# PSMB2 Proteasome subunit beta in Oryctolagus cuniculus [G1T4X8]

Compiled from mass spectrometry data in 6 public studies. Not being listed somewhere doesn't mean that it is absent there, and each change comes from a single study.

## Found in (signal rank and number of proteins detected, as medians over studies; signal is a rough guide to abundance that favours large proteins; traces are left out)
- seminal plasma [rank 150 of 460 (1 study)]
- liver [rank 330 of 800 (2 studies)]
- heart left ventricle [rank 1000 of 4300 (1 study)]

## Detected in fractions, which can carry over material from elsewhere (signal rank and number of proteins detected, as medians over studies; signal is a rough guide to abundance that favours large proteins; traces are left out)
- brain, extracellular vesicles [rank 150 of 1600 (1 study)]
- sperm, membranes [rank 120 of 680 (1 study)]

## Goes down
- serum of New Zealand rabbits depleted of albumin and IgG | 6 weeks after Schistosoma japonicum infection vs before infection | 2.1-fold (n=3, technical repeats)